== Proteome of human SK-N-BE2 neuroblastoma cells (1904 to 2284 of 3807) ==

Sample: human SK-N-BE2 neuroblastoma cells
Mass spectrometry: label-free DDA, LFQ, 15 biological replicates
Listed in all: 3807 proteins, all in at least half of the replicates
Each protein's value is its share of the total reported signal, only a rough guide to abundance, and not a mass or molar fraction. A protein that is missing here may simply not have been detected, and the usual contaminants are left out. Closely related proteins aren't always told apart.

NUP58 (Nucleoporin p58/p45): 42 ppm; EEFSEC (Selenocysteine-specific elongation factor): 42 ppm; NPLOC4 (Nuclear protein localization protein 4 homolog): 42 ppm; LSM14B (Protein LSM14 homolog B): 42 ppm; PSPH (Phosphoserine phosphatase): 42 ppm; GNA13 (Guanine nucleotide-binding protein subunit alpha-13): 41 ppm; AMPD2 (AMP deaminase 2): 41 ppm; WDR74 (WD repeat-containing protein 74): 41 ppm; ZNF22 (Zinc finger protein 22): 41 ppm; CHD3 (Chromodomain-helicase-DNA-binding protein 3): 41 ppm; OGT (UDP-N-acetylglucosamine--peptide N-acetylglucosaminyltransferase 110 kDa subunit): 41 ppm; ATM (Serine-protein kinase ATM): 41 ppm; TRIR (Telomerase RNA component interacting RNase): 41 ppm; DBNL (Drebrin-like protein): 41 ppm; PGRMC2 (Membrane-associated progesterone receptor component 2): 41 ppm; PDCD6 (Programmed cell death protein 6): 41 ppm; ARHGAP1 (Rho GTPase-activating protein 1): 41 ppm; WDR33 (pre-mRNA 3' end processing protein WDR33): 41 ppm; KDM2A (Lysine-specific demethylase 2A): 41 ppm; ACBD3 (Golgi resident protein GCP60): 41 ppm; PPP2R5E (Serine/threonine-protein phosphatase 2A 56 kDa regulatory subunit epsilon isoform): 41 ppm; FLOT1 (Flotillin-1): 41 ppm; THYN1 (Thymocyte nuclear protein 1): 41 ppm; PFDN1 (Prefoldin subunit 1): 40 ppm; FLNB (Filamin-B): 40 ppm; SPIN1 (Spindlin-1): 40 ppm; UAP1 (UDP-N-acetylhexosamine pyrophosphorylase): 40 ppm; ME2 (NAD-dependent malic enzyme, mitochondrial): 40 ppm; MPC2 (Mitochondrial pyruvate carrier 2): 40 ppm; CTCF (Transcriptional repressor CTCF): 40 ppm.
GLRX5 (Glutaredoxin-related protein 5, mitochondrial): 40 ppm; COQ8A (Atypical kinase COQ8A, mitochondrial): 40 ppm; GTF3C3 (General transcription factor 3C polypeptide 3): 40 ppm; SLC38A2 (Sodium-coupled neutral amino acid symporter 2): 40 ppm; DHTKD1 (2-oxoadipate dehydrogenase complex component E1): 40 ppm; CORO7 (Coronin-7): 40 ppm; MRPL47 (Large ribosomal subunit protein uL29m): 40 ppm; DCAKD (Dephospho-CoA kinase domain-containing protein): 40 ppm; FLAD1 (FAD synthase): 40 ppm; NLE1 (Notchless protein homolog 1): 40 ppm; DHPS (Deoxyhypusine synthase): 40 ppm; MRPL21 (Large ribosomal subunit protein bL21m): 40 ppm; YKT6 (Synaptobrevin homolog YKT6): 40 ppm; NRDC (Nardilysin): 40 ppm; GINS3 (DNA replication complex GINS protein PSF3): 40 ppm; GNS (N-acetylglucosamine-6-sulfatase): 40 ppm; PRAF2 (PRA1 family protein 2): 39 ppm; MAP2K6 (Dual specificity mitogen-activated protein kinase kinase 6): 39 ppm; CAB39 (Calcium-binding protein 39): 39 ppm; GPX7 (Glutathione peroxidase 7): 39 ppm; RAB3A (Ras-related protein Rab-3A): 39 ppm; QTRT1 (Queuine tRNA-ribosyltransferase catalytic subunit 1): 39 ppm; ZMYND8 (MYND-type zinc finger-containing chromatin reader ZMYND8): 39 ppm; TIMM10 (Mitochondrial import inner membrane translocase subunit Tim10): 39 ppm; NSDHL (Sterol-4-alpha-carboxylate 3-dehydrogenase, decarboxylating): 39 ppm; CMBL (Carboxymethylenebutenolidase homolog): 39 ppm; CFDP1 (Craniofacial development protein 1): 39 ppm; UCHL3 (Ubiquitin carboxyl-terminal hydrolase isozyme L3): 39 ppm; PGM3 (Phosphoacetylglucosamine mutase): 39 ppm; DHRS7 (Dehydrogenase/reductase SDR family member 7): 39 ppm.
EXOC4 (Exocyst complex component 4): 39 ppm; RNF214 (RING finger protein 214): 39 ppm; PBK (Lymphokine-activated killer T-cell-originated protein kinase): 39 ppm; GCSH (Glycine cleavage system H protein, mitochondrial): 39 ppm; NUSAP1 (Nucleolar and spindle-associated protein 1): 38 ppm; NDUFB11 (NADH dehydrogenase [ubiquinone] 1 beta subcomplex subunit 11, mitochondrial): 38 ppm; NUP88 (Nuclear pore complex protein Nup88): 38 ppm; THEM6 (Protein THEM6): 38 ppm; DOCK7 (Dedicator of cytokinesis protein 7): 38 ppm; MRPS28 (Small ribosomal subunit protein bS1m): 38 ppm; ATP5IF1 (ATPase inhibitor, mitochondrial): 38 ppm; ATP6V1D (V-type proton ATPase subunit D): 38 ppm; RING1 (E3 ubiquitin-protein ligase RING1): 38 ppm; ATL1 (Atlastin-1): 38 ppm; PPP4R2 (Serine/threonine-protein phosphatase 4 regulatory subunit 2): 38 ppm; DNAJC13 (DnaJ homolog subfamily C member 13): 38 ppm; CNP (2',3'-cyclic-nucleotide 3'-phosphodiesterase): 38 ppm; SERPINB6 (Serpin B6): 38 ppm; AKAP8L (A-kinase anchor protein 8-like): 38 ppm; PAF1 (RNA polymerase II-associated factor 1 homolog): 38 ppm; DCPS (m7GpppX diphosphatase): 38 ppm; ATP6V1G1 (V-type proton ATPase subunit G 1): 38 ppm; GADD45GIP1 (Large ribosomal subunit protein mL64): 38 ppm; STAMBP (STAM-binding protein): 38 ppm; AAAS (Aladin): 38 ppm; METAP2 (Methionine aminopeptidase 2): 37 ppm; NIT2 (Omega-amidase NIT2): 37 ppm; PRIM1 (DNA primase small subunit): 37 ppm; STUB1 (E3 ubiquitin-protein ligase CHIP): 37 ppm; A0A1W2PRB8 (Cofactor required for Sp1 transcriptional activation subunit 6): 37 ppm.
MEX3A (RNA-binding protein MEX3A): 37 ppm; CDC40 (Pre-mRNA-processing factor 17): 37 ppm; KMT2A (Histone-lysine N-methyltransferase 2A): 37 ppm; LDB1 (LIM domain-binding protein 1): 37 ppm; MRPL24 (Large ribosomal subunit protein uL24m): 37 ppm; MRPS10 (Small ribosomal subunit protein uS10m): 37 ppm; MTCL3 (Microtubule cross-linking factor 3): 37 ppm; FOXK1 (Forkhead box protein K1): 37 ppm; CCDC59 (Thyroid transcription factor 1-associated protein 26): 37 ppm; LEO1 (RNA polymerase-associated protein LEO1): 37 ppm; HMBS (Porphobilinogen deaminase): 37 ppm; NDUFS4 (NADH dehydrogenase [ubiquinone] iron-sulfur protein 4, mitochondrial): 37 ppm; UFL1 (E3 UFM1-protein ligase 1): 37 ppm; STRBP (Spermatid perinuclear RNA-binding protein): 37 ppm; POLR2J/POLR2J2/POLR2J3 (DNA-directed RNA polymerase II subunit RPB11-a): 37 ppm; SCML2 (Sex comb on midleg-like protein 2): 37 ppm; MTX1 (Metaxin-1): 37 ppm; EIF4EBP1 (Eukaryotic translation initiation factor 4E-binding protein 1): 37 ppm; GTF2F1 (General transcription factor IIF subunit 1): 37 ppm; NDUFS7 (NADH dehydrogenase [ubiquinone] iron-sulfur protein 7, mitochondrial): 37 ppm; METAP1 (Methionine aminopeptidase 1): 37 ppm; ZNF609 (Zinc finger protein 609): 37 ppm; DBR1 (Lariat debranching enzyme): 37 ppm; MLEC (Malectin): 37 ppm; MRPL43 (Large ribosomal subunit protein mL43): 37 ppm; ATP13A1 (Endoplasmic reticulum transmembrane helix translocase): 37 ppm; MIX23 (Protein MIX23): 37 ppm; LAMTOR3 (Ragulator complex protein LAMTOR3): 37 ppm; TMED4 (Transmembrane emp24 domain-containing protein 4): 36 ppm; NTMT1 (N-terminal Xaa-Pro-Lys N-methyltransferase 1): 36 ppm.
DCX (Neuronal migration protein doublecortin): 36 ppm; PPP2R1B (Serine/threonine-protein phosphatase 2A 65 kDa regulatory subunit A beta isoform): 36 ppm; PHF5A (PHD finger-like domain-containing protein 5A): 36 ppm; PRPSAP2 (Phosphoribosyl pyrophosphate synthase-associated protein 2): 36 ppm; PPIE (Peptidyl-prolyl cis-trans isomerase E): 36 ppm; TMEM109 (Voltage-gated monoatomic cation channel TMEM109): 36 ppm; ISY1 (Pre-mRNA-splicing factor ISY1 homolog): 36 ppm; KIFC1 (Kinesin-like protein KIFC1): 36 ppm; MRPL41 (Large ribosomal subunit protein mL41): 36 ppm; POLE3 (DNA polymerase epsilon subunit 3): 36 ppm; EXOSC6 (Exosome complex component MTR3): 36 ppm; DIDO1 (Death-inducer obliterator 1): 36 ppm; PPP1R14B (Protein phosphatase 1 regulatory subunit 14B): 36 ppm; LRRFIP1 (Leucine-rich repeat flightless-interacting protein 1): 35 ppm; PUS1 (Pseudouridylate synthase 1 homolog): 35 ppm; MPDU1 (Mannose-P-dolichol utilization defect 1 protein): 35 ppm; RRP8 (Ribosomal RNA-processing protein 8): 35 ppm; MRPL57 (Large ribosomal subunit protein mL63): 35 ppm; PCBD1 (Pterin-4-alpha-carbinolamine dehydratase): 35 ppm; TMEM70 (Transmembrane protein 70, mitochondrial): 35 ppm; EHMT1 (Histone-lysine N-methyltransferase EHMT1): 35 ppm; POLR2G (DNA-directed RNA polymerase II subunit RPB7): 35 ppm; FIBP (Acidic fibroblast growth factor intracellular-binding protein): 35 ppm; USO1 (General vesicular transport factor p115): 35 ppm; PPIF (Peptidyl-prolyl cis-trans isomerase F, mitochondrial): 35 ppm; CHP1 (Calcineurin B homologous protein 1): 35 ppm; THNSL1 (Threonine synthase-like 1): 35 ppm; AFG3L2 (Mitochondrial inner membrane m-AAA protease component AFG3L2): 35 ppm; HIRIP3 (HIRA-interacting protein 3): 35 ppm; CTSA (Lysosomal protective protein): 35 ppm.
BUD13 (BUD13 homolog): 35 ppm; MED4 (Mediator of RNA polymerase II transcription subunit 4): 35 ppm; SPAG9 (C-Jun-amino-terminal kinase-interacting protein 4): 35 ppm; CCDC12 (Coiled-coil domain-containing protein 12): 35 ppm; FARP1 (FERM, ARHGEF and pleckstrin domain-containing protein 1): 35 ppm; RHOA (Transforming protein RhoA): 35 ppm; AGL (Glycogen debranching enzyme): 35 ppm; RTCA (RNA 3'-terminal phosphate cyclase): 35 ppm; PPP3R1 (Calcineurin subunit B type 1): 35 ppm; TSPYL5 (Testis-specific Y-encoded-like protein 5): 35 ppm; PPP2R5D (Serine/threonine-protein phosphatase 2A 56 kDa regulatory subunit delta isoform): 35 ppm; MRPL14 (Large ribosomal subunit protein uL14m): 35 ppm; FN3KRP (Ketosamine-3-kinase): 35 ppm; SEC23B (Protein transport protein Sec23B): 35 ppm; THOC6 (THO complex subunit 6): 35 ppm; PPM1A (Protein phosphatase 1A): 35 ppm; MRPL16 (Large ribosomal subunit protein uL16m): 34 ppm; OSBP (Oxysterol-binding protein 1): 34 ppm; ZMPSTE24 (CAAX prenyl protease 1 homolog): 34 ppm; TOMM40 (Mitochondrial import receptor subunit TOM40 homolog): 34 ppm; RAB1A (Ras-related protein Rab-1A): 34 ppm; AP1M1 (AP-1 complex subunit mu-1): 34 ppm; ABI2 (Abl interactor 2): 34 ppm; CBR3 (Carbonyl reductase [NADPH] 3): 34 ppm; RTF1 (RNA polymerase-associated protein RTF1 homolog): 34 ppm; SORBS2 (Sorbin and SH3 domain-containing protein 2): 34 ppm; AGO3 (Protein argonaute-3): 34 ppm; NUCB1 (Nucleobindin-1): 34 ppm; PRRC1 (Protein PRRC1): 34 ppm; C19orf53 (Leydig cell tumor 10 kDa protein homolog): 34 ppm.
SCAF1 (Splicing factor, arginine/serine-rich 19): 34 ppm; EHD1 (EH domain-containing protein 1): 34 ppm; NELFB (Negative elongation factor B): 34 ppm; ATP1B1 (Sodium/potassium-transporting ATPase subunit beta-1): 34 ppm; GUK1 (Guanylate kinase): 34 ppm; SKIC3 (Superkiller complex protein 3): 34 ppm; TRMT5 (tRNA (guanine(37)-N(1))-methyltransferase): 34 ppm; MRPS25 (Small ribosomal subunit protein mS25): 34 ppm; PUM1 (Pumilio homolog 1): 33 ppm; RRP1 (Ribosomal RNA processing protein 1 homolog A): 33 ppm; PRPF38B (Pre-mRNA-splicing factor 38B): 33 ppm; EMC1 (ER membrane protein complex subunit 1): 33 ppm; LLPH (Protein LLP homolog): 33 ppm; TACO1 (Translational activator of cytochrome c oxidase 1): 33 ppm; EXOC3 (Exocyst complex component 3): 33 ppm; MRPL48 (Large ribosomal subunit protein mL48): 33 ppm; KYAT1 (Kynurenine--oxoglutarate transaminase 1): 33 ppm; BACC1 (BPTF-associated chromatin complex component 1): 33 ppm; EXOSC8 (Exosome complex component RRP43): 33 ppm; NELFE (Negative elongation factor E): 33 ppm; NDUFB4 (NADH dehydrogenase [ubiquinone] 1 beta subcomplex subunit 4): 33 ppm; MRM1 (rRNA methyltransferase 1, mitochondrial): 33 ppm; EBF3 (Transcription factor COE3): 33 ppm; ZNF512B (Zinc finger protein 512B): 33 ppm; TRIM25 (E3 ubiquitin/ISG15 ligase TRIM25): 33 ppm; CHD1L (Chromodomain-helicase-DNA-binding protein 1-like): 33 ppm; KATNAL2 (Katanin p60 ATPase-containing subunit A-like 2): 33 ppm; SLC4A1AP (Kanadaptin): 33 ppm; SAMHD1 (Deoxynucleoside triphosphate triphosphohydrolase SAMHD1): 33 ppm; SUGP1 (SURP and G-patch domain-containing protein 1): 33 ppm.
PNO1 (RNA-binding protein PNO1): 33 ppm; EPB41L3 (Band 4.1-like protein 3): 33 ppm; MCCC1 (Methylcrotonoyl-CoA carboxylase subunit alpha, mitochondrial): 33 ppm; LAMTOR5 (Ragulator complex protein LAMTOR5): 33 ppm; MRPL22 (Large ribosomal subunit protein uL22m): 33 ppm; SAP30BP (SAP30-binding protein): 33 ppm; ERGIC1 (Endoplasmic reticulum-Golgi intermediate compartment protein 1): 33 ppm; DHX29 (ATP-dependent RNA helicase DHX29): 33 ppm; LYPLA2 (Acyl-protein thioesterase 2): 33 ppm; TRMT6 (tRNA (adenine(58)-N(1))-methyltransferase non-catalytic subunit TRM6): 33 ppm; RPRD1A (Regulation of nuclear pre-mRNA domain-containing protein 1A): 33 ppm; GCLC (Glutamate--cysteine ligase catalytic subunit): 33 ppm; GPRIN1 (G protein-regulated inducer of neurite outgrowth 1): 33 ppm; RNF40 (E3 ubiquitin-protein ligase BRE1B): 32 ppm; IDE (Insulin-degrading enzyme): 32 ppm; SSBP3 (Single-stranded DNA-binding protein 3): 32 ppm; NRAS/HRAS (GTPase NRas): 32 ppm; SDCBP (Syntenin-1): 32 ppm; RBM26 (RNA-binding protein 26): 32 ppm; PDCD6IP (Programmed cell death 6-interacting protein): 32 ppm; ARPP19 (cAMP-regulated phosphoprotein 19): 32 ppm; PGM2 (Phosphopentomutase): 32 ppm; GNAI1 (Guanine nucleotide-binding protein G(i) subunit alpha-1): 32 ppm; SRBD1 (S1 RNA-binding domain-containing protein 1): 32 ppm; HNRNPH2 (Heterogeneous nuclear ribonucleoprotein H2): 32 ppm; HMG20A (High mobility group protein 20A): 32 ppm; MRPS16 (Small ribosomal subunit protein bS16m): 32 ppm; RAB21 (Ras-related protein Rab-21): 32 ppm; PPP4R3A (Serine/threonine-protein phosphatase 4 regulatory subunit 3A): 32 ppm; MRPL28 (Large ribosomal subunit protein bL28m): 32 ppm.
MAVS (Mitochondrial antiviral-signaling protein): 32 ppm; CHRAC1 (Chromatin accessibility complex protein 1): 32 ppm; ZC3HAV1 (Zinc finger CCCH-type antiviral protein 1): 32 ppm; HOOK3 (Protein Hook homolog 3): 32 ppm; PNMA2 (Paraneoplastic antigen Ma2): 32 ppm; CD63 (CD63 antigen): 32 ppm; KAT7 (Histone acetyltransferase KAT7): 32 ppm; PRMT3 (Protein arginine N-methyltransferase 3): 32 ppm; TKFC (Triokinase/FMN cyclase): 31 ppm; TBL2 (Transducin beta-like protein 2): 31 ppm; CNRIP1 (CB1 cannabinoid receptor-interacting protein 1): 31 ppm; CWF19L1 (CWF19-like protein 1): 31 ppm; PRKAR2B (cAMP-dependent protein kinase type II-beta regulatory subunit): 31 ppm; CMTR1 (Cap-specific mRNA (nucleoside-2'-O-)-methyltransferase 1): 31 ppm; SP3 (Transcription factor Sp3): 31 ppm; MOGS (Mannosyl-oligosaccharide glucosidase): 31 ppm; RNF20 (E3 ubiquitin-protein ligase BRE1A): 31 ppm; ILKAP (Integrin-linked kinase-associated serine/threonine phosphatase 2C): 31 ppm; UBFD1 (Ubiquitin domain-containing protein UBFD1): 31 ppm; PEA15 (Astrocytic phosphoprotein PEA-15): 31 ppm; MRPS26 (Small ribosomal subunit protein mS26): 31 ppm; PBX1 (Pre-B-cell leukemia transcription factor 1): 31 ppm; TM9SF4 (Transmembrane 9 superfamily member 4): 31 ppm; EXOSC4 (Exosome complex component RRP41): 31 ppm; DNM1 (Dynamin-1): 31 ppm; IDI1 (Isopentenyl-diphosphate Delta-isomerase 1): 31 ppm; STAM (Signal transducing adapter molecule 1): 31 ppm; RALGAPB (Ral GTPase-activating protein subunit beta): 31 ppm; MAGED1 (Melanoma-associated antigen D1): 31 ppm; SIN3B (Paired amphipathic helix protein Sin3b): 31 ppm.
ZC3H15 (Zinc finger CCCH domain-containing protein 15): 31 ppm; THOC7 (THO complex subunit 7): 31 ppm; TXNDC9 (Thioredoxin domain-containing protein 9): 31 ppm; GATA3 (Trans-acting T-cell-specific transcription factor GATA-3): 31 ppm; NCBP2 (Nuclear cap-binding protein subunit 2): 30 ppm; PTRHD1 (Putative peptidyl-tRNA hydrolase PTRHD1): 30 ppm; SRP19 (Signal recognition particle 19 kDa protein): 30 ppm; CCNK (Cyclin-K): 30 ppm; GPD2 (Glycerol-3-phosphate dehydrogenase, mitochondrial): 30 ppm; ZMYM4 (Zinc finger MYM-type protein 4): 30 ppm; ZPR1 (Zinc finger protein ZPR1): 30 ppm; RMDN3 (Regulator of microtubule dynamics protein 3): 30 ppm; KCTD12 (BTB/POZ domain-containing protein KCTD12): 30 ppm; NAA50 (N-alpha-acetyltransferase 50): 30 ppm; TMEM43 (Transmembrane protein 43): 30 ppm; POFUT1 (GDP-fucose protein O-fucosyltransferase 1): 30 ppm; PDLIM4 (PDZ and LIM domain protein 4): 30 ppm; KIF11 (Kinesin-like protein KIF11): 30 ppm; RBMXL1 (RNA binding motif protein, X-linked-like-1): 30 ppm; TRIM33 (E3 ubiquitin-protein ligase TRIM33): 30 ppm; AFDN (Afadin): 30 ppm; TSPO (Translocator protein): 30 ppm; PGP (Glycerol-3-phosphate phosphatase): 30 ppm; NT5C2 (Cytosolic purine 5'-nucleotidase): 30 ppm; TWF1 (Twinfilin-1): 30 ppm; MORF4L1 (Mortality factor 4-like protein 1): 30 ppm; SCAMP1 (Secretory carrier-associated membrane protein 1): 30 ppm; NDUFA11 (NADH dehydrogenase [ubiquinone] 1 alpha subcomplex subunit 11): 30 ppm; NDUFA2 (NADH dehydrogenase [ubiquinone] 1 alpha subcomplex subunit 2): 30 ppm; TCF20 (Transcription factor 20): 30 ppm.
SMC5 (Structural maintenance of chromosomes protein 5): 30 ppm; SEPTIN5 (Septin-5): 30 ppm; YTHDC1 (YTH domain-containing family protein): 30 ppm; NDUFS5 (NADH dehydrogenase [ubiquinone] iron-sulfur protein 5): 30 ppm; NCSTN (Nicastrin): 30 ppm; WBP2 (WW domain-binding protein 2): 30 ppm; GAPVD1 (GTPase-activating protein and VPS9 domain-containing protein 1): 30 ppm; HSBP1 (Heat shock factor-binding protein 1): 29 ppm; BCS1L (Mitochondrial chaperone BCS1): 29 ppm; FCF1 (rRNA-processing protein FCF1 homolog): 29 ppm; MRPL2 (Large ribosomal subunit protein uL2m): 29 ppm; USP9X (Ubiquitin carboxyl-terminal hydrolase 9X): 29 ppm; PCYOX1 (Prenylcysteine oxidase 1): 29 ppm; CNOT6 (CCR4-NOT transcription complex subunit 6): 29 ppm; GABPA (GA-binding protein alpha chain): 29 ppm; AP2S1 (AP-2 complex subunit sigma): 29 ppm; ADISSP (Adipose-secreted signaling protein): 29 ppm; DCAF13 (DDB1- and CUL4-associated factor 13): 29 ppm; ELP3 (Elongator complex protein 3): 29 ppm; ECHDC1 (Ethylmalonyl-CoA decarboxylase): 29 ppm; CTNNA2 (Catenin alpha-2): 29 ppm; GNL3L (Guanine nucleotide-binding protein-like 3-like protein): 29 ppm; KIF2C (Kinesin-like protein KIF2C): 29 ppm; GNPNAT1 (Glucosamine 6-phosphate N-acetyltransferase): 29 ppm; SCP2 (Sterol carrier protein 2): 29 ppm; BAG6 (Large proline-rich protein BAG6): 29 ppm; PELO (Protein pelota homolog): 29 ppm; GOLIM4 (Golgi integral membrane protein 4): 28 ppm; DHX8 (ATP-dependent RNA helicase DHX8): 28 ppm; H2AC18/H2AC20 (Histone H2A type 2-A): 28 ppm.
PSMD5 (26S proteasome non-ATPase regulatory subunit 5): 28 ppm; QNG1 (Queuosine 5'-phosphate N-glycosylase/hydrolase): 28 ppm; SUPV3L1 (ATP-dependent RNA helicase SUPV3L1, mitochondrial): 28 ppm; CGGBP1 (CGG triplet repeat-binding protein 1): 28 ppm; UCK2 (Uridine-cytidine kinase 2): 28 ppm; LDAH (Lipid droplet-associated hydrolase): 28 ppm; SUN1 (SUN domain-containing protein 1): 28 ppm; POLR1C (DNA-directed RNA polymerases I and III subunit RPAC1): 28 ppm; COPS8 (COP9 signalosome complex subunit 8): 28 ppm; DDX31 (ATP-dependent DNA helicase DDX31): 28 ppm; PRCP (Lysosomal Pro-X carboxypeptidase): 28 ppm; YTHDF3 (YTH domain-containing family protein 3): 28 ppm; PSMD9 (26S proteasome non-ATPase regulatory subunit 9): 28 ppm; MRPS18A (Large ribosomal subunit protein mL66): 28 ppm; PLD3 (5'-3' exonuclease PLD3): 28 ppm; PACSIN2 (Protein kinase C and casein kinase substrate in neurons protein 2): 28 ppm; FNTA (Protein farnesyltransferase/geranylgeranyltransferase type-1 subunit alpha): 28 ppm; COASY (Bifunctional coenzyme A synthase): 28 ppm; LPCAT1 (Lysophosphatidylcholine acyltransferase 1): 28 ppm; HYPK (Huntingtin-interacting protein K): 28 ppm; TCF3 (Transcription factor E2-alpha): 28 ppm; RCOR1 (REST corepressor 1): 28 ppm; CENPF (Centromere protein F): 27 ppm; HMGN4 (High mobility group nucleosome-binding domain-containing protein 4): 27 ppm; ATP6V1C1 (V-type proton ATPase subunit C 1): 27 ppm; SLC25A22 (Mitochondrial glutamate carrier 1): 27 ppm; SSR3 (Translocon-associated protein subunit gamma): 27 ppm; CCDC6 (Coiled-coil domain-containing protein 6): 27 ppm; RUFY3 (Protein RUFY3): 27 ppm; GALK1 (Galactokinase): 27 ppm.
AP3S1 (AP-3 complex subunit sigma-1): 27 ppm; CD47 (Leukocyte surface antigen CD47): 27 ppm; TOMM20 (Mitochondrial import receptor subunit TOM20 homolog): 27 ppm; LSM14A (Protein LSM14 homolog A): 27 ppm; TMCO1 (Calcium load-activated calcium channel): 27 ppm; FMNL2 (Formin-like protein 2): 27 ppm; USP48 (Ubiquitin carboxyl-terminal hydrolase 48): 27 ppm; ERCC6L (DNA excision repair protein ERCC-6-like): 27 ppm; FXR2 (RNA-binding protein FXR2): 27 ppm; SCLY (Selenocysteine lyase): 27 ppm; NDUFB5 (NADH dehydrogenase [ubiquinone] 1 beta subcomplex subunit 5, mitochondrial): 27 ppm; RBBP6 (E3 ubiquitin-protein ligase RBBP6): 27 ppm; BAX (Apoptosis regulator BAX): 27 ppm; DPP7 (Dipeptidyl peptidase 2): 27 ppm; PPP6C (Serine/threonine-protein phosphatase 6 catalytic subunit): 27 ppm; IFT25 (Intraflagellar transport protein 25 homolog): 27 ppm; PRPSAP1 (Phosphoribosyl pyrophosphate synthase-associated protein 1): 27 ppm; RRAS2 (Ras-related protein R-Ras2): 27 ppm; RMDN1 (Regulator of microtubule dynamics protein 1): 27 ppm; IVD (Isovaleryl-CoA dehydrogenase, mitochondrial): 26 ppm; NCAPD3 (Condensin-2 complex subunit D3): 26 ppm.